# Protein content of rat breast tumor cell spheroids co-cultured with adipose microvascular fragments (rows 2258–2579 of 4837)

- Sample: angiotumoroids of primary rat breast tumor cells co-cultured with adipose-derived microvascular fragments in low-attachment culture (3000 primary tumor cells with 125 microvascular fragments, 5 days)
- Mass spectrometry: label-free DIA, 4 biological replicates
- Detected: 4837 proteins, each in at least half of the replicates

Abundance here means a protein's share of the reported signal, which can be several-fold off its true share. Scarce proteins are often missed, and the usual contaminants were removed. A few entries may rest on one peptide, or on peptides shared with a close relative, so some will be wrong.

Gene	Protein id	Description	Share (ppm)	Seen in
Gk	Q63060	Glycerol kinase	35	4/4
Nudt21	Q4KM65	Cleavage and polyadenylation specificity factor subunit 5	35	4/4
Nae1	Q9Z1A5	NEDD8-activating enzyme E1 regulatory subunit	35	4/4
Mrpl46	Q5RK00	Large ribosomal subunit protein mL46	34	4/4
Edc4	Q3ZAV8	Enhancer of mRNA-decapping protein 4	34	4/4
Ube2g2	B2RYD0	Ubiquitin-conjugating enzyme E2G 2	34	4/4
Ccdc115	B2GV96	Coiled-coil domain containing 115	34	4/4
Igf2bp1	Q8CGX0	Insulin-like growth factor 2 mRNA-binding protein 1	34	4/4
Pdlim7	Q9Z1Z9	PDZ and LIM domain protein 7	34	4/4
Tspan31	Q5U1V9	Tetraspanin-31	34	4/4
Ppp6c	Q64620	Serine/threonine-protein phosphatase 6 catalytic subunit	34	4/4
Hmbs	P19356	Porphobilinogen deaminase	34	4/4
Srsf1	D4A9L2	Serine/arginine-rich splicing factor 1	34	4/4
Mcub	F1LUQ0	Calcium uniporter regulatory subunit MCUb	34	4/4
Celf1	Q4QQT3	CUGBP Elav-like family member 1	34	4/4
Ninj1	P70617	Ninjurin-1	34	4/4
Cyrib	A0A0G2JXI6	CYFIP related Rac1 interactor B	34	4/4
Nrdc	P47245	Nardilysin	34	4/4
Slc4a1	P23562	Band 3 anion transport protein	34	4/4
Actl6a	Q4KM87	Actin-like 6A	34	4/4
Clcn7	P51799	H(+)/Cl(-) exchange transporter 7	34	4/4
Pnpo	O88794	Pyridoxine-5'-phosphate oxidase	34	4/4
Mtarc2	O88994	Mitochondrial amidoxime reducing component 2	34	4/4
Phf5a	P83871	PHD finger-like domain-containing protein 5A	34	4/4
Tmed3	Q6AY25	Transmembrane emp24 domain-containing protein 3	34	4/4
Fermt2	A0A8I5ZZ14	FERM domain containing kindlin 2	34	4/4
Gusb	P06760	Beta-glucuronidase	34	4/4
Abcc5	Q9QYM0	ATP-binding cassette sub-family C member 5	34	4/4
Trappc1	Q2KMM2	Trafficking protein particle complex subunit 1	34	4/4
Snx27	Q8K4V4	Sorting nexin-27	34	4/4
Tamm41	D3ZKT0	Phosphatidate cytidylyltransferase, mitochondrial	34	4/4
Emc10	Q6AYH6	ER membrane protein complex subunit 10	34	4/4
Clic6	Q811Q2	Chloride intracellular channel protein 6	34	2/4
Scamp4	Q9ET20	Secretory carrier-associated membrane protein 4	34	4/4
Csf1	Q8JZQ0	Macrophage colony-stimulating factor 1	34	4/4
Fus	Q5PQK2	FUS RNA binding protein	34	4/4
Gcdh	A0A8I5ZN89	Glutaryl-CoA dehydrogenase	34	4/4
F10	Q63207	Coagulation factor X	34	3/4
Ccz1	A0A140UHX9	CCZ1 homolog B, vacuolar protein trafficking and biogenesis associated	34	4/4
Opa3	A0A8I6AQB7	Optic atrophy 3 (autosomal recessive, with chorea and spastic paraplegia)	34	4/4
Sumf2	A0A1W2Q645	Sulfatase modifying factor 2	34	4/4
Flad1	D4A4P4	FAD synthase	33	4/4
Ppp1r14b	Q8K3F3	Protein phosphatase 1 regulatory subunit 14B	33	4/4
Cyp1b1	Q64678	Cytochrome P450 1B1	33	4/4
Nat8l	D3ZVU9	N-acetylaspartate synthetase	33	4/4
Nt5c2	D3ZMY7	Cytosolic purine 5'-nucleotidase	33	4/4
Clptm1	B2RYF6	CLPTM1 regulator of GABA type A receptor forward trafficking	33	4/4
Cp	P13635	Ceruloplasmin	33	4/4
Spryd7	Q5M7T2	SPRY domain-containing protein 7	33	4/4
Atg4b	A0A0G2QC33	Cysteine protease ATG4B	33	4/4
Gorasp1	O35254	Golgi reassembly-stacking protein 1	33	4/4
Dcun1d1	A0A8I6AI94	DCN1-like protein	33	4/4
Ube2h	M0R4P9	Ubiquitin-conjugating enzyme E2H	33	4/4
Aup1	A1L134	Lipid droplet-regulating VLDL assembly factor AUP1	33	4/4
Eps15l1	D3ZJR1	Epidermal growth factor receptor pathway substrate 15-like 1	33	4/4
RT1-Db1	P18211	Rano class II histocompatibility antigen, D-1 beta chain	33	4/4
Tmem165	Q4V899	Putative divalent cation/proton antiporter TMEM165	33	4/4
Plod3	Q5U367	Multifunctional procollagen lysine hydroxylase and glycosyltransferase LH3	33	4/4
Coro1c	A0A8I6ANC4	Coronin	33	4/4
Nemf	A0A8I6A9M7	Nuclear export mediator factor	33	4/4
Strn	P70483	Striatin	33	4/4
Rbms1	Q5PQP1	RNA-binding motif, single-stranded-interacting protein 1	33	4/4
Bud31	O70454	Protein BUD31 homolog	33	4/4
Add3	Q62847	Gamma-adducin	33	4/4
Gar1	Q6AYA1	H/ACA ribonucleoprotein complex subunit 1	33	3/4
Drg1	A0A8J8YRV3	Developmentally regulated GTP binding protein 1	33	4/4
Fhl2	O35115	Four and a half LIM domains protein 2	33	4/4
Coa7	D4AC65	Cytochrome c oxidase assembly factor 7	33	4/4
Sidt2	D3ZEH5	SID1 transmembrane family member 2	33	4/4
Amacr	P70473	Alpha-methylacyl-CoA racemase	33	4/4
Cstf2	A0A8J8XR33	Cleavage stimulation factor, 3' pre-RNA subunit 2	33	4/4
Gopc	A0A8I5ZTW6	Golgi associated PDZ and coiled-coil motif containing	33	4/4
Cul2	A0A8I6G8I6	Cullin 2	33	4/4
Tmem47	D3ZBB3	Transmembrane protein 47	33	4/4
Dpp9	A0A8I6GBE0	Dipeptidyl peptidase 9	33	4/4
Slc7a2	B5D5N9	Cationic amino acid transporter 2	33	4/4
Unc45a	Q32PZ3	Protein unc-45 homolog A	33	4/4
H6pd	A0A8I6ANS1	Hexose-6-phosphate dehydrogenase (glucose 1-dehydrogenase)	33	4/4
Rab3gap1	P69735	Rab3 GTPase-activating protein catalytic subunit	32	4/4
Ilf3	Q9JIL3	Interleukin enhancer-binding factor 3	32	4/4
Fkbp7	A0A8I6AE14	peptidylprolyl isomerase	32	4/4
Csnk1a1	P97633	Casein kinase I isoform alpha	32	4/4
Tax1bp3	Q4QQV1	Tax1-binding protein 3	32	4/4
Sntb2	D3ZMX6	Syntrophin, beta 2	32	4/4
Cmc4	A0A0G2K2W2	Uncharacterized protein	32	4/4
Cltb	P08082	Clathrin light chain B	32	4/4
Yap1	Q2EJA0	Transcriptional coactivator YAP1	32	4/4
Ethe1	B0BNJ4	ETHE1, persulfide dioxygenase	32	4/4
Isg15	D4A3X3	ISG15 ubiquitin-like modifier	32	4/4
Gmds	Q3MHS7	GDP-mannose 4,6-dehydratase	32	4/4
Armc10	B1WBW4	Armadillo repeat-containing protein 10	32	4/4
Abcf3	Q66H39	ATP-binding cassette sub-family F member 3	32	4/4
Slc4a2	P23347	Anion exchange protein 2	32	4/4
Nfs1	Q99P39	Cysteine desulfurase	32	4/4
Prkaa1	P54645	5'-AMP-activated protein kinase catalytic subunit alpha-1	32	4/4
Mmd	Q719N3	Monocyte to macrophage differentiation factor	32	4/4
Dnajb1	D3ZUU5	DnaJ heat shock protein family (Hsp40) member B1	32	4/4
Sdf2	D4A4H5	Stromal cell derived factor 2	32	4/4
Dock7	A0A0G2K3H2	Dedicator of cytokinesis 7	31	4/4
Gfer	Q63042	FAD-linked sulfhydryl oxidase ALR	31	4/4
Borcs7	A0A8I5ZM67	BLOC-1-related complex subunit 7	31	3/4
Lactb2	Q561R9	Endoribonuclease LACTB2	31	4/4
Bcap29	F7F288	B-cell receptor-associated protein	31	4/4
Lmbrd1	Q6AZ61	Lysosomal cobalamin transport escort protein LMBD1	31	4/4
Wdr26	F1LTR1	WD repeat-containing protein 26	31	4/4
Dbr1	B2RYJ2	Debranching RNA lariats 1	31	4/4
Ogfr	Q9QXY4	Opioid growth factor receptor	31	4/4
Galnt1	Q10473	Polypeptide N-acetylgalactosaminyltransferase 1	31	4/4
S100b	P04631	Protein S100-B	31	4/4
Fhip2a	D4A3I5	FHF complex subunit HOOK interacting protein 2A	31	4/4
Mia3	A0A0G2JVM2	MIA SH3 domain ER export factor 3	31	4/4
Ilf2	Q7TP98	Interleukin enhancer-binding factor 2	31	4/4
Tmem263	A0A8I6AQR3	Transmembrane protein 263	31	4/4
Pde6d	D3ZRD3	Retinal rod rhodopsin-sensitive cGMP 3',5'-cyclic phosphodiesterase subunit delta	31	3/4
Lzic	Q5PQN7	Protein LZIC	31	4/4
Maged1	Q9ES73	Melanoma-associated antigen D1	31	4/4
Msmo1	O35532	Methylsterol monooxygenase 1	31	4/4
Yif1a	B0BMV4	Protein YIF1	31	4/4
Pip4k2c	O88370	Phosphatidylinositol 5-phosphate 4-kinase type-2 gamma	31	4/4
Larp1	A0A8I6GJC3	La ribonucleoprotein 1, translational regulator	31	4/4
Psat1	A0A0G2K931	Phosphoserine aminotransferase	31	4/4
Sdha	Q920L2	Succinate dehydrogenase [ubiquinone] flavoprotein subunit, mitochondrial	31	4/4
Vps25	P0C0A1	Vacuolar protein-sorting-associated protein 25	31	4/4
Ncbp1	Q56A27	Nuclear cap-binding protein subunit 1	31	4/4
Zpr1	A0A8I6AUQ7	ZPR1 zinc finger	31	4/4
Enoph1	Q5PPH0	Enolase-phosphatase E1	31	4/4
Zbtb8os	M0R5Y9	Protein archease	31	4/4
Nt5dc1	B1WC66	5'-nucleotidase domain containing 1	31	4/4
Acsl5	O88813	Long-chain-fatty-acid--CoA ligase 5	31	4/4
Dennd10	F1LNS2	DENN domain containing 10	31	4/4
Erap1	Q9JJ22	Endoplasmic reticulum aminopeptidase 1	31	4/4
Gipc1	Q9Z254	PDZ domain-containing protein GIPC1	31	4/4
Araf	P14056	Serine/threonine-protein kinase A-Raf	31	4/4
Srpk1	Q4KLN3	SRSF protein kinase 1	31	4/4
Hibch	Q5XIE6	3-hydroxyisobutyryl-CoA hydrolase, mitochondrial	31	4/4
Ccdc90b	Q4V897	Coiled-coil domain-containing protein 90B, mitochondrial	30	4/4
Washc4	D4A7I6	WASH complex subunit 4	30	4/4
Ppp1cc	P63088	Serine/threonine-protein phosphatase PP1-gamma catalytic subunit	30	4/4
Ubap2	A0A0G2JYI7	Ubiquitin-associated protein 2	30	4/4
Oxsr1	A0A8I5ZNK2	Serine/threonine-protein kinase OSR1	30	4/4
Nsun2	D4A3S8	tRNA (cytosine(34)-C(5))-methyltransferase	30	4/4
Rbmxrtl	P84586	RNA-binding motif protein, X chromosome retrogene-like	30	4/4
Abhd5	Q6QA69	1-acylglycerol-3-phosphate O-acyltransferase ABHD5	30	4/4
Tpm1	P04692	Tropomyosin alpha-1 chain	30	4/4
Selenof	Q923V8	Selenoprotein F	30	4/4
Insrr	Q64716	Insulin receptor-related protein	30	3/4
Mrps5	D3ZYT2	Mitochondrial ribosomal protein S5	30	4/4
Ube2r2	A0A8J8Y4N8	Ubiquitin-conjugating enzyme E2R 2	30	4/4
Mrpl9	Q641X9	Large ribosomal subunit protein bL9m	30	4/4
Necap1	P69682	Adaptin ear-binding coat-associated protein 1	30	4/4
Micu2	Q99P63	Calcium uptake protein 2, mitochondrial	30	4/4
Cnn2	D3ZRX9	Calponin	30	4/4
Acap2	Q5FVC7	Arf-GAP with coiled-coil, ANK repeat and PH domain-containing protein 2	30	4/4
Cpxm1	D3ZW78	Carboxypeptidase X (M14 family), member 1	30	4/4
Galt	P43424	Galactose-1-phosphate uridylyltransferase	30	4/4
Mrps35	D4A9Z6	Mitochondrial ribosomal protein S35	30	4/4
Cadm1	Q6AYP5	Cell adhesion molecule 1	30	4/4
Ntn1	Q924Z9	Netrin-1	30	4/4
Ubl4a	B2GV38	Ubiquitin-like protein 4A	30	4/4
Dnajc25	Q5BJW9	DnaJ homolog subfamily C member 25	30	4/4
Sqle	P52020	Squalene monooxygenase	30	4/4
Psmd10	Q9Z2X3	26S proteasome non-ATPase regulatory subunit 10	30	4/4
AC139642.2	F1M6L8	Translation machinery associated 7 homolog	29	4/4
Gigyf2	A0A8I5ZS67	GRB10 interacting GYF protein 2	29	4/4
Ranbp2	A0A8I5YC36	RAN binding protein 2	29	4/4
Urod	P32362	Uroporphyrinogen decarboxylase	29	4/4
Inmt	D3ZNJ5	Indolethylamine N-methyltransferase	29	4/4
Dynlt1	Q9Z336	Dynein light chain Tctex-type 1	29	4/4
Slc66a3	G3V6N5	Solute carrier family 66 member 3	29	4/4
Eftud2	F1LM66	116 kDa U5 small nuclear ribonucleoprotein component	29	4/4
Tmem115	D3ZE59	Transmembrane protein 115	29	4/4
Trappc11	D3ZHI8	Trafficking protein particle complex subunit 11	29	4/4
Rwdd4	Q569B7	RWD domain-containing protein 4	29	4/4
Prkaca	P27791	cAMP-dependent protein kinase catalytic subunit alpha	29	4/4
Abraxas2	D4A415	Abraxas 2, BRISC complex subunit	29	4/4
Vwa8	A0A0G2K3W1	von Willebrand factor A domain containing 8	29	4/4
Dcaf8	Q5U2M6	DDB1- and CUL4-associated factor 8	29	4/4
Pithd1	A0A8I6AJ04	PITH domain containing 1	29	4/4
Vps36	P0C0A2	Vacuolar protein-sorting-associated protein 36	29	4/4
Ndufaf5	B2GV71	Arginine-hydroxylase NDUFAF5, mitochondrial	29	4/4
Slc30a9	A0A8I5ZUD8	Proton-coupled zinc antiporter SLC30A9, mitochondrial	29	4/4
Isyna1	Q6AYK3	Inositol-3-phosphate synthase 1	29	4/4
Ptp4a2	Q6P9X4	Protein tyrosine phosphatase type IVA 2	29	4/4
Pip4p2	Q4V888	Type 2 phosphatidylinositol 4,5-bisphosphate 4-phosphatase	29	4/4
Agpat4	Q924S1	1-acyl-sn-glycerol-3-phosphate acyltransferase delta	29	4/4
Prcp	D4AA31	Prolylcarboxypeptidase	29	4/4
Nadk2	Q1HCL7	NAD kinase 2, mitochondrial	29	4/4
ENSRNOG00000068816	A0A8I6AF38	39S ribosomal protein L50, mitochondrial	29	4/4
Tmem192	Q5U1Y0	Transmembrane protein 192	29	4/4
Dnajb4	Q5XIP0	DnaJ heat shock protein family (Hsp40) member B4	29	4/4
Timm23	O35093	Mitochondrial import inner membrane translocase subunit Tim23	29	4/4
Hscb	D3ZME7	HscB mitochondrial iron-sulfur cluster co-chaperone	29	4/4
Snrpepl2	D4A8M5	Small nuclear ribonucleoprotein E	28	4/4
Gabarapl1/Gabarap	Q0VGK0	Gamma-aminobutyric acid receptor-associated protein-like 1	28	4/4
Agpat3	G3V648	1-acylglycerol-3-phosphate O-acyltransferase 3	28	3/4
Golph3	Q9ERE4	Golgi phosphoprotein 3	28	4/4
Selenoi	B4F7D7	Selenoprotein I	28	4/4
Vps45	O08700	Vacuolar protein sorting-associated protein 45	28	4/4
Mrpl47	Q3B8R7	Mitochondrial ribosomal protein L47	28	4/4
Tom1	F7EYC4	Target of myb1 membrane trafficking protein	28	4/4
Src	Q9WUD9	Proto-oncogene tyrosine-protein kinase Src	28	4/4
Mrpl13	Q5XFW4	Mitochondrial ribosomal protein L13	28	4/4
Pofut2	D3ZUN5	GDP-fucose protein O-fucosyltransferase 2	28	4/4
Nisch	Q4G017	Nischarin	28	4/4
Bdh2	D4A1J4	Dehydrogenase/reductase SDR family member 6	28	4/4
Washc5	A0A8I6AFP0	WASH complex subunit 5	28	4/4
Ier3	Q6MG18	Immediate early response 3	28	4/4
Thtpa	Q8CGV7	Thiamine-triphosphatase	28	3/4
Carm1	Q4AE70	Histone-arginine methyltransferase CARM1	28	4/4
Lcp1	Q5XI38	Lymphocyte cytosolic protein 1	28	4/4
Mrps27	D4A3E8	Mitochondrial ribosomal protein S27	28	4/4
Gstz1	P57113	Maleylacetoacetate isomerase	28	4/4
Ubqln2	D4AA63	Ubiquilin 2	28	4/4
Npm3	D3ZYK9	Nucleophosmin/nucleoplasmin, 3	28	4/4
Trappc12	D3ZE49	Trafficking protein particle complex subunit 12	28	4/4
Riok3	A0A8I5ZZZ6	Serine/threonine-protein kinase RIO3	28	4/4
Acad11	B3DMA2	Acyl-CoA dehydrogenase family member 11	28	4/4
Ltn1	F1M9Q3	E3 ubiquitin-protein ligase listerin	28	4/4
Prune1	Q6AYG3	Exopolyphosphatase PRUNE1	28	4/4
Nudt2	Q6PEC0	Bis(5'-nucleosyl)-tetraphosphatase [asymmetrical]	28	4/4
Vps26c	E9PU42	VPS26 endosomal protein sorting factor C	28	4/4
Hccs	D3ZL85	Holocytochrome c-type synthase	28	4/4
Vma12	Q5BK13	Vacuolar ATPase assembly protein VMA12	28	3/4
Timp2	P30121	Metalloproteinase inhibitor 2	28	4/4
Nudt16	G3V7P6	Nudix hydrolase 16	28	4/4
Ddx46	Q62780	Probable ATP-dependent RNA helicase DDX46	28	4/4
Pdxp	Q8VD52	Chronophin	28	4/4
Gga1	A0A8I6GLY6	Golgi associated, gamma adaptin ear containing, ARF binding protein 1	28	4/4
Stk10	E9PTG8	Serine/threonine-protein kinase 10	27	4/4
Kbtbd2	D3ZVS6	Kelch repeat and BTB domain containing 2	27	4/4
Elmod2	D3ZNV6	ELMO domain containing 2	27	4/4
Atp6ap2	Q6AXS4	Renin receptor	27	4/4
Hmgn5	B4F777	High mobility group nucleosome-binding domain-containing protein 5	27	4/4
Brk1	D3ZUP5	BRICK1 subunit of SCAR/WAVE actin nucleating complex	27	4/4
Sh3kbp1	Q925Q9	SH3 domain-containing kinase-binding protein 1	27	4/4
Higd1a	Q8VH49	HIG1 domain family member 1A, mitochondrial	27	4/4
Uqcrq	Q7TQ16	Cytochrome b-c1 complex subunit 8	27	4/4
Itga7	Q63258	Integrin alpha-7	27	4/4
Rbpms	A0A8I6G705	RNA-binding protein with multiple splicing	27	4/4
Slc25a25	Q8K3P6	Mitochondrial adenyl nucleotide antiporter SLC25A25	27	4/4
Tp53i11	B3DMA0	Tumor protein p53-inducible protein 11	27	4/4
Chst11	P69478	Carbohydrate sulfotransferase 11	27	4/4
Wdr4	D4A0Q3	tRNA (guanine-N(7)-)-methyltransferase non-catalytic subunit WDR4	27	4/4
Trip10	P97531	Cdc42-interacting protein 4	27	4/4
Trappc8	F1M9W9	Trafficking protein particle complex subunit 8	27	4/4
Hsdl2	Q4V8F9	Hydroxysteroid dehydrogenase-like protein 2	27	4/4
Cryz	Q6AYT0	Quinone oxidoreductase	27	4/4
Ube2j1	A0A096MKH4	Ubiquitin-conjugating enzyme E2, J1	27	4/4
Stx6	Q63635	Syntaxin-6	27	4/4
Ppm1f	Q9WVR7	Protein phosphatase 1F	27	4/4
Trabd	D3ZML4	TraB domain containing	27	4/4
Pacsin2	Q9QY17	Protein kinase C and casein kinase substrate in neurons 2 protein	27	4/4
Cep170	D3ZET9	Centrosomal protein 170	27	4/4
Snx7	F7EXP7	Sorting nexin 7	27	4/4
Rnf7	A0A8I6AAL1	Ring finger protein 7	27	4/4
Stard3nl	A0A8I6AB58	STARD3 N-terminal like	27	4/4
Smpd2	Q9ET64	Sphingomyelin phosphodiesterase 2	27	4/4
Rab4b	P51146	Ras-related protein Rab-4B	27	4/4
Inhca	A0A8I6AEF9	Similar to RIKEN cDNA 1300017J02	27	3/4
Zng1	Q99MB4	Zinc-regulated GTPase metalloprotein activator 1	27	4/4
Nt5e	P21588	5'-nucleotidase	27	4/4
Slc12a4	Q63632	Solute carrier family 12 member 4	27	4/4
Tmem126a	Q5HZA9	Transmembrane protein 126A	27	4/4
Tmbim6	P55062	Bax inhibitor 1	27	4/4
Ctnnd1	A0A0G2JXM1	Catenin delta 1	27	4/4
Pelo	Q5XIP1	Protein pelota homolog	27	4/4
Rab22a	B0BN19	RAB22A, member RAS oncogene family	27	4/4
Isca1	Q80W96	Iron-sulfur cluster assembly 1 homolog, mitochondrial	26	4/4
Tmtc3	D3ZUJ8	dolichyl-phosphate-mannose--protein mannosyltransferase	26	4/4
Gpr107	D3ZWZ9	Protein GPR107	26	4/4
Rab2b	Q3B7V5	RAB2B, member RAS oncogene family	26	4/4
Ntpcr	A0A8I6GIM3	Nucleoside-triphosphatase, cancer-related	26	4/4
Gpaa1	F7EVW7	Glycosylphosphatidylinositol anchor attachment 1	26	4/4
Sik3	M0RD40	non-specific serine/threonine protein kinase	26	4/4
Vkorc1l1	Q6TEK3	Vitamin K epoxide reductase complex subunit 1-like protein 1	26	4/4
ENSRNOG00000066477	A0A8I6B1S7	N-alpha-acetyltransferase 50	26	4/4
Ttc1	Q66H09	Tetratricopeptide repeat domain 1	26	4/4
Ptpn6	P81718	Tyrosine-protein phosphatase non-receptor type 6	26	4/4
Mmp12	Q63341	Macrophage metalloelastase	26	4/4
Hsdl1	Q4V8B7	Inactive hydroxysteroid dehydrogenase-like protein 1	26	4/4
Fkbp5	F7EYK0	peptidylprolyl isomerase	26	4/4
Selenot	Q1H5H1	Thioredoxin reductase-like selenoprotein T	26	4/4
Snrpa1	D3ZZR5	Small nuclear ribonucleoprotein polypeptide A'	26	4/4
Abr	A0A0G2JTR4	Active breakpoint cluster region-related protein	26	4/4
Ugt1a1	Q64550	UDP-glucuronosyltransferase 1A1	26	4/4
Scrn3	A0A0G2K189	Secernin 3	26	4/4
Vti1b	P58200	Vesicle transport through interaction with t-SNAREs homolog 1B	26	4/4
Naa10	A0A8I6A9B2	N-terminal amino-acid N(alpha)-acetyltransferase NatA	26	3/4
Tbl1x	A0A0G2JY80	Transducin (beta)-like 1 X-linked	26	4/4
Rab23	D3ZRM5	RAB23, member RAS oncogene family	26	4/4
Pum1	D3Z8L5	Pumilio RNA-binding family member 1	26	4/4
Mob2	D3ZLX3	MOB kinase activator 2	26	4/4
Cyp7b1	Q63688	25-hydroxycholesterol 7-alpha-hydroxylase	26	4/4
Smarcc2	A0A8I6A5E1	SWI/SNF related, matrix associated, actin dependent regulator of chromatin, subfamily c, member 2	26	4/4
Nmnat1	A0A8I5ZV91	Nicotinamide-nucleotide adenylyltransferase	26	4/4
Vps13a	A0A8I6A4A2	Vacuolar protein sorting 13 homolog A	26	3/4
Egfr	G3V6K6	Receptor protein-tyrosine kinase	26	4/4
Pofut1	Q6EV70	GDP-fucose protein O-fucosyltransferase 1	26	4/4
Dpy19l1	D4AD75	Protein C-mannosyl-transferase DPY19L1	26	4/4
Gna11	Q9JID2	Guanine nucleotide-binding protein subunit alpha-11	26	4/4
AABR07034438.1	M0R9B9	UBX domain protein 7	26	4/4
Col1a2	P02466	Collagen alpha-2(I) chain	26	4/4
Oscp1	Q4QQS3	Protein OSCP1	25	2/4
Arfgap1	Q62848	ADP-ribosylation factor GTPase-activating protein 1	25	4/4
Mapk7	P0C865	Mitogen-activated protein kinase 7	25	3/4
Nufip2	A0A8I5ZQZ1	Nuclear FMR1 interacting protein 2	25	4/4
Mcee	A0A8I5YC26	Methylmalonyl CoA epimerase	25	4/4
Clec2d11	Q0H8B9	C-type lectin domain family 2 member D11	25	4/4
Commd10	Q68FS9	COMM domain containing 10	25	4/4
Pex14	Q642G4	Peroxisomal membrane protein PEX14	25	4/4
Sco1	G3V985	Synthesis of cytochrome C oxidase 1	25	4/4
Lyz1	P00697	Lysozyme C-1	25	3/4
Tor1a	Q68G38	Torsin-1A	25	4/4
Brcc3	B2RYM5	Lys-63-specific deubiquitinase BRCC36	25	4/4
Cav2	Q2IBC5	Caveolin-2	25	4/4
Sirt2	Q5RJQ4	NAD-dependent protein deacetylase sirtuin-2	25	4/4
Zc3hav1	Q8K3Y6	Zinc finger CCCH-type antiviral protein 1	25	4/4
Timm17b	A0A8J8XD91	Translocase of inner mitochondrial membrane 17b	25	4/4
Eif2b3	P70541	Translation initiation factor eIF2B subunit gamma	25	4/4
Dcakd	Q6AY55	Dephospho-CoA kinase domain-containing protein	25	4/4
Prxl2a	Q6AXX6	Peroxiredoxin-like 2A	25	4/4
Hnrnpul2	D4ABT8	Heterogeneous nuclear ribonucleoprotein U-like 2	25	4/4